**bin1b (Bridging integrator 1b), Danio rerio**

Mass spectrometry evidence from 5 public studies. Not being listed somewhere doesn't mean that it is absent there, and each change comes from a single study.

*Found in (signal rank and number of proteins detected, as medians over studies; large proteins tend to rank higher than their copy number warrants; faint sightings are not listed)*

- larval trunk — rank 280 of 5700 (1 study)
- PAC2 cells — rank 1200 of 6400 (1 study)
- embryo — rank 1200 of 3800 (1 study)
- eye — rank 1400 of 2700 (1 study)
- atrium — rank 3500 of 5300 (1 study)